== Wars (Tryptophan--tRNA ligase, cytoplasmic) in Rattus norvegicus ==

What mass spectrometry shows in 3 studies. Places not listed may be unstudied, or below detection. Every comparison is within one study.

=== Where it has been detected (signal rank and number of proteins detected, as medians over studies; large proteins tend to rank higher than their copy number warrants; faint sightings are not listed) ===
• spermatids	rank 510 of 4200 (1 study)
• neurointermediate lobe of pituitary	rank 660 of 7000 (1 study)
• spermatocytes	rank 560 of 4300 (1 study)
• Sertoli cells	rank 680 of 4400 (1 study)
• R28 cells	rank 1100 of 4200 (1 study)